Title: TG 8:0_16:1_18:2

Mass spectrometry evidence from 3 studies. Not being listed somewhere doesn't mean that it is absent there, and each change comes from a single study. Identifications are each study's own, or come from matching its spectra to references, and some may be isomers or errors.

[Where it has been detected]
liver (Mus musculus)	2 studies
adrenal gland (Mus musculus)	1 study
brown adipose tissue (Mus musculus)	1 study
ear skin (Mus musculus)	1 study
kidney (Mus musculus)	1 study
skeletal muscle (Mus musculus)	1 study
testis (Mus musculus)	1 study
white adipose tissue (Mus musculus)	1 study

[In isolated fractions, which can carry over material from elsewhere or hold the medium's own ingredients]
skeletal muscle, mitochondria (Mus musculus)	1 study

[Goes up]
Fads2 knockout vs wild type, in brown adipose tissue of 8-10 week old male C57BL/6J mice: 1.8x (n=3)